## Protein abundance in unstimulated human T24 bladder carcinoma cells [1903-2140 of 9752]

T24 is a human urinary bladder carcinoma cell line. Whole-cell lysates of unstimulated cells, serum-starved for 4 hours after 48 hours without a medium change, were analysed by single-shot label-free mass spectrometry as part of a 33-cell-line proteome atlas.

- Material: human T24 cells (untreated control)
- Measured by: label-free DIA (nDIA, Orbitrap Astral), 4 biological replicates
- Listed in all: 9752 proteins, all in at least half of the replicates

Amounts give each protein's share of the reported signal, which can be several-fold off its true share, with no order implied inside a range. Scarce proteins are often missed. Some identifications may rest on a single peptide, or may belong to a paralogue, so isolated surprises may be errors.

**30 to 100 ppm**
Aladin (AAAS); ATP-binding cassette sub-family D member 3 (ABCD3); Lysophosphatidylserine lipase ABHD12 (ABHD12); 3-ketoacyl-CoA thiolase, mitochondrial (ACAA2); Golgi resident protein GCP60 (ACBD3); Mitochondrial inner membrane m-AAA protease component AFG3L2 (AFG3L2); Acylglycerol kinase, mitochondrial (AGK); Aflatoxin B1 aldehyde reductase member 4 (AKR7L); AP-2 complex subunit alpha-2 (AP2A2); Brefeldin A-inhibited guanine nucleotide-exchange protein 1 (ARFGEF1).
ADP-ribosylation factor-like protein 8A (ARL8A); Damage-control phosphatase ARMT1 (ARMT1); Acid ceramidase (ASAH1); Beta-2-microglobulin (B2M); Branched-chain-amino-acid aminotransferase, cytosolic (BCAT1); Golgi-resident adenosine 3',5'-bisphosphate 3'-phosphatase (BPNT2); Bystin (BYSL); Ester hydrolase C11orf54 (C11orf54); Calcium/calmodulin-dependent protein kinase type II subunit delta (CAMK2D); Histone-arginine methyltransferase CARM1 (CARM1).
Coiled-coil domain-containing protein 22 (CCDC22); CCN family member 1 (CCN1); CD2 antigen cytoplasmic tail-binding protein 2 (CD2BP2); CD59 glycoprotein (CD59); CDP-diacylglycerol--inositol 3-phosphatidyltransferase (CDIPT); Cyclin-dependent kinase 11B (CDK11B); CDKN2A-interacting protein (CDKN2AIP); Centrosomal protein of 170 kDa (CEP170); Cilia- and flagella-associated protein 20 (CFAP20); Chromodomain-helicase-DNA-binding protein 3 (CHD3).
Calcineurin B homologous protein 1 (CHP1); CDGSH iron-sulfur domain-containing protein 2 (CISD2); CLIP-associating protein 1 (CLASP1); COX assembly mitochondrial protein homolog (CMC1); COMM domain-containing protein 2 (COMMD2); COP9 signalosome complex subunit 3 (COPS3); COP9 signalosome complex subunit 7a (COPS7A); Coronin-1A (CORO1A); Carbamoyl-phosphate synthase [ammonia], mitochondrial (CPS1); Cleavage and polyadenylation specificity factor subunit 1 (CPSF1).
Cleavage and polyadenylation specificity factor subunit 3 (CPSF3); Cleavage and polyadenylation specificity factor subunit 7 (CPSF7); Cartilage-associated protein (CRTAP); Casein kinase I isoform alpha (CSNK1A1); Cleavage stimulation factor subunit 3 (CSTF3); Cullin-3 (CUL3); DAZ-associated protein 1 (DAZAP1); L-xylulose reductase (DCXR); Density-regulated protein (DENR); Dehydrogenase/reductase SDR family member 7 (DHRS7).
DNA (cytosine-5)-methyltransferase 1 (DNMT1); Developmentally-regulated GTP-binding protein 2 (DRG2); Desmoglein-2 (DSG2); Ethylmalonyl-CoA decarboxylase (ECHDC1); Elongation factor 1-alpha 2 (EEF1A2); Epidermal growth factor receptor (EGFR); EH domain-containing protein 2 (EHD2); Translation initiation factor eIF2B subunit delta (EIF2B4); Endoplasmic reticulum-Golgi intermediate compartment protein 3 (ERGIC3); Erlin-1 (ERLIN1).
Exocyst complex component 4 (EXOC4); Fermitin family homolog 1 (FERMT1); Four and a half LIM domains protein 2 (FHL2); pre-rRNA 2'-O-ribose RNA methyltransferase FTSJ3 (FTSJ3); Large ribosomal subunit protein mL64 (GADD45GIP1); Polypeptide N-acetylgalactosaminyltransferase 2 (GALNT2); H/ACA ribonucleoprotein complex subunit 1 (GAR1); Golgi to ER traffic protein 4 homolog (GET4); Golgin subfamily A member 2 (GOLGA2); GPN-loop GTPase 1 (GPN1).
COP9 signalosome complex subunit 1 (GPS1); Gasdermin-D (GSDMD); Beta-hexosaminidase subunit alpha (HEXA); Adenosine 5'-monophosphoramidase HINT2 (HINT2); Hydroxymethylglutaryl-CoA lyase, mitochondrial (HMGCL); Gamma-interferon-inducible protein 16 (IFI16); Insulin-like growth factor 2 mRNA-binding protein 1 (IGF2BP1); Cation-independent mannose-6-phosphate receptor (IGF2R); 2-hydroxyacyl-CoA lyase 2 (ILVBL); U3 small nucleolar ribonucleoprotein protein IMP4 (IMP4).
IST1 homolog (IST1); Kinesin-like protein KIF2C (KIF2C); Kinesin-like protein KIFC1 (KIFC1); Kinesin light chain 1 (KLC1); Importin subunit alpha-6 (KPNA5); La-related protein 4 (LARP4); Ribosomal biogenesis protein LAS1L (LAS1L); Inner nuclear membrane protein Man1 (LEMD3); LIM domain only protein 7 (LMO7); Leucine-rich repeat flightless-interacting protein 1 (LRRFIP1).
Lanosterol synthase (LSS); Leucine zipper protein 1 (LUZP1); Microtubule-actin cross-linking factor 1, isoforms 1/2/3/4/5 (MACF1); Core histone macro-H2A.2 (MACROH2A2); Dolichyl-diphosphooligosaccharide--protein glycosyltransferase subunit MAGT1 (MAGT1); Microtubule-associated protein 1 light chain 3 beta 2 (MAP1LC3B2/MAP1LC3B); Microtubule-associated protein 1S (MAP1S); Mitogen-activated protein kinase 3 (MAPK3); Mitochondrial antiviral-signaling protein (MAVS); Cell surface glycoprotein MUC18 (MCAM).
NADP-dependent malic enzyme (ME1); MTOR-associated protein MEAK7 (MEAK7); Methyl-CpG-binding protein 2 (MECP2); Mediator of RNA polymerase II transcription subunit 20 (MED20); Protein MEMO1 (MEMO1); Methionine aminopeptidase 2 (METAP2); Microsomal glutathione S-transferase 2 (MGST2); Corrinoid adenosyltransferase MMAB (MMAB); Large ribosomal subunit protein uL1m (MRPL1); Large ribosomal subunit protein bL17m (MRPL17).
Large ribosomal subunit protein uL2m (MRPL2); Large ribosomal subunit protein mL40 (MRPL40); Large ribosomal subunit protein mL41 (MRPL41); Large ribosomal subunit protein mL46 (MRPL46); Large ribosomal subunit protein mL62 (MRPL58); RNA-binding protein Musashi homolog 2 (MSI2); Unconventional myosin-Ie (MYO1E); NEDD8-activating enzyme E1 regulatory subunit (NAE1); Nibrin (NBN); NADH dehydrogenase [ubiquinone] 1 beta subcomplex subunit 3 (NDUFB3).
NADH dehydrogenase [ubiquinone] iron-sulfur protein 2, mitochondrial (NDUFS2); Adaptin ear-binding coat-associated protein 2 (NECAP2); Negative elongation factor E (NELFE); Ribosome quality control complex subunit NEMF (NEMF); NIF3-like protein 1 (NIF3L1); Protein NipSnap homolog 3A (NIPSNAP3A); NPC intracellular cholesterol transporter 2 (NPC2); Nuclear protein localization protein 4 homolog (NPLOC4); Nuclear receptor-binding protein (NRBP1); Nucleobindin-2 (NUCB2).
NudC domain-containing protein 2 (NUDCD2); U8 snoRNA-decapping enzyme (NUDT16); Nuclear pore complex protein Nup160 (NUP160); Nuclear pore complex protein Nup85 (NUP85); Nuclear pore complex protein Nup88 (NUP88); 2'-5'-oligoadenylate synthase 3 (OAS3); OCIA domain-containing protein 1 (OCIAD1); Oxysterol-binding protein 1 (OSBP); Poly(A) polymerase alpha (PAPOLA); Protein mono-ADP-ribosyltransferase PARP4 (PARP4).
PAX3- and PAX7-binding protein 1 (PAXBP1); Protein PAXX (PAXX); Lymphokine-activated killer T-cell-originated protein kinase (PBK); Pyruvate carboxylase, mitochondrial (PC); Prenylcysteine oxidase 1 (PCYOX1); Choline-phosphate cytidylyltransferase B (PCYT1B); Pyruvate dehydrogenase phosphatase regulatory subunit, mitochondrial (PDPR); Phosphorylated adapter RNA export protein (PHAX); Podocalyxin (PODXL); DNA-directed RNA polymerase I subunit RPA34 (POLR1G).
DNA-directed RNA polymerase II subunit RPB7 (POLR2G); DNA-directed RNA polymerases I, II, and III subunit RPABC3 (POLR2H); DNA-directed RNA polymerases I, II, and III subunit RPABC5 (POLR2L); Serine/threonine-protein phosphatase 2A 56 kDa regulatory subunit delta isoform (PPP2R5D); Serine/threonine-protein phosphatase 4 catalytic subunit (PPP4C); Serine/threonine-protein phosphatase 4 regulatory subunit 1 (PPP4R1); Serine/threonine-protein phosphatase 5 (PPP5C); PRA1 family protein 2 (PRAF2); Interferon-inducible double-stranded RNA-dependent protein kinase activator A (PRKRA); U4/U6 small nuclear ribonucleoprotein Prp31 (PRPF31).
Phosphoribosyl pyrophosphate synthase-associated protein 1 (PRPSAP1); Phosphoribosyl pyrophosphate synthase-associated protein 2 (PRPSAP2); Prostaglandin E synthase 2 (PTGES2); Ras-related protein Rab-32 (RAB32); Rab3 GTPase-activating protein non-catalytic subunit (RAB3GAP2); Ras-related protein Rab-5B (RAB5B); Ras-related protein Rab-6D (RAB6D); Ras-related protein Rab-8A (RAB8A); E3 SUMO-protein ligase RanBP2 (RANBP2); Ribonucleoprotein PTB-binding 1 (RAVER1).
RNA-binding protein 10 (RBM10); Splicing factor 45 (RBM17); RNA-binding protein 27 (RBM27); Reticulocalbin-2 (RCN2); Regulator of microtubule dynamics protein 1 (RMDN1); Rho-associated protein kinase 2 (ROCK2); Ribonuclease P protein subunit p30 (RPP30); Regulation of nuclear pre-mRNA domain-containing protein 1A (RPRD1A); Ribosomal protein S6 kinase alpha-3 (RPS6KA3); Ras-related protein R-Ras2 (RRAS2).
RNA 3'-terminal phosphate cyclase (RTCA); Histone deacetylase complex subunit SAP18 (SAP18); Stabilizer of axonemal microtubules 3 (SAXO3); Stearoyl-CoA desaturase (SCD); Protein scribble homolog (SCRIB); Selenide, water dikinase 1 (SEPHS1); Septin-6 (SEPTIN6); Serpin B5 (SERPINB5); Splicing factor 3B subunit 4 (SF3B4); Sideroflexin-3 (SFXN3).
Endophilin-A1 (SH3GL2); High affinity cationic amino acid transporter 1 (SLC7A1); SWI/SNF-related matrix-associated actin-dependent regulator of chromatin subfamily A member 4 (SMARCA4); SWI/SNF-related matrix-associated actin-dependent regulator of chromatin subfamily B member 1 (SMARCB1); Spermine synthase (SMS); Alpha-synuclein (SNCA); Sorting nexin-6 (SNX6); Sequestosome-1 (SQSTM1); Serine/arginine-rich splicing factor 5 (SRSF5); Inactive C-alpha-formylglycine-generating enzyme 2 (SUMF2).
Tapasin (TAPBP); TBC1 domain family member 15 (TBC1D15); Transducin beta-like protein 2 (TBL2); Trans-Golgi network integral membrane protein 2 (TGOLN2); Thimet oligopeptidase (THOP1); Fructose-2,6-bisphosphatase TIGAR (TIGAR); Transmembrane 9 superfamily member 3 (TM9SF3); Transmembrane protein 126A (TMEM126A); Transportin-3 (TNPO3); Tensin-3 (TNS3).
Mitochondrial import receptor subunit TOM6 homolog (TOMM6); Torsin-1A-interacting protein 2 (TOR1AIP2); TRIO and F-actin-binding protein (TRIOBP); Elongation factor Ts, mitochondrial (TSFM); Tumor susceptibility gene 101 protein (TSG101); Translin-associated protein X (TSNAX); Thiosulfate sulfurtransferase (TST); Tetratricopeptide repeat protein 9C (TTC9C); UDP-N-acetylhexosamine pyrophosphorylase-like protein 1 (UAP1L1); Ubiquitin-like domain-containing CTD phosphatase 1 (UBLCP1).
Ubiquitin carboxyl-terminal hydrolase isozyme L3 (UCHL3); Uridine-cytidine kinase 2 (UCK2); Ubiquitin-fold modifier-conjugating enzyme 1 (UFC1); Uroporphyrinogen decarboxylase (UROD); Ubiquitin carboxyl-terminal hydrolase 15 (USP15); Ubiquitin carboxyl-terminal hydrolase 8 (USP8); Vesicle-associated membrane protein-associated protein B/C (VAPB); Vitamin K epoxide reductase complex subunit 1-like protein 1 (VKORC1L1); Vacuolar protein sorting-associated protein 26B (VPS26B); Actin-binding protein WASF2 (WASF2).
Putative WAS protein family homolog 3 (WASH3P/WASH2P); WD repeat-containing protein 11 (WDR11); WD repeat-containing protein 82 (WDR82); Serine/threonine-protein kinase WNK3 (WNK3); Tyrosine--tRNA ligase, mitochondrial (YARS2); Zinc finger CCCH domain-containing protein 14 (ZC3H14); Zinc finger CCCH domain-containing protein 15 (ZC3H15); Centromere/kinetochore protein zw10 homolog (ZW10).